FIPS5, FIP1[V]-like protein in Arabidopsis thaliana [F4KDH9]

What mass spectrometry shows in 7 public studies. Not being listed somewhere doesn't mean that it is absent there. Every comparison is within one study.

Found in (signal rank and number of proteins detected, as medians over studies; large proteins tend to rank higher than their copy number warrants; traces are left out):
seedling	no. 2600 of 6300 (2 studies, 1400 to 3800)

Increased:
whole seedlings of Arabidopsis thaliana Col-0 grown 3 days in the dark; 96 h white light vs 0 h (etiolated): 2.4-fold (n=3)

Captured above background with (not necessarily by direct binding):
streptavidin pull-downs from 5-day-old Arabidopsis thaliana seedlings; nuclear TurboID-YFP-NLS vs wild type, both with 50 µM biotin for 3 h: 2.5-fold (n=3)
streptavidin pull-downs from 10-day-old Arabidopsis thaliana seedlings; PININ-TurboID vs TurboID-YFP control: 180-fold (n=3)
streptavidin pull-downs from 10-day-old Arabidopsis thaliana seedlings; SR45-TurboID vs TurboID-YFP control: 45-fold (n=3)
anti-GFP pull-downs from total extracts of 10-day-old Arabidopsis thaliana seedlings; ACINUS-VENUS-TurboID pull-down vs YFP-TurboID control pull-down: 4.9-fold (n=3)
streptavidin pull-downs from biotin-treated Arabidopsis thaliana seedlings expressing TurboID fusions; RSB-TurboID pull-down vs YFP-TurboID control: 27-fold (n=3)